Mitochondrial ribosomal protein S23 (mRpS23) in Drosophila melanogaster

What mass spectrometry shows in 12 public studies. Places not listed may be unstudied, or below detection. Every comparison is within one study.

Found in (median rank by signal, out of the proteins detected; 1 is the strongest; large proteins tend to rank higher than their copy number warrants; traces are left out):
• flight muscle — no. 710 of 2200 (1 study)
• whole body — no. 1400 of 4900 (2 studies, 1100 to 1800)
• larva — no. 1900 of 5100 (2 studies, 1800 to 2000)
• prepupa — no. 2300 of 6900 (1 study)
• embryo — no. 1100 of 1600 (1 study)
• head — no. 2300 of 5300 (3 studies, 2000 to 2600)
• testis — no. 2700 of 5700 (1 study)

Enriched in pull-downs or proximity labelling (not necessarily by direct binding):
• Vasa-GFP pull-down vs GFP alone [anti-GFP pull-downs from ovaries of transgenic Drosophila melanogaster flies]: quantified only in Vasa (n=3)
• UV crosslinked vs non-crosslinked [oligo-dT polyA+ RNA pull-downs from Drosophila S2 cells]: 4.1× (n=3)

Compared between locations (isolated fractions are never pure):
• jump muscle vs flight muscle [Drosophila melanogaster]: 2.2× lower (n=2)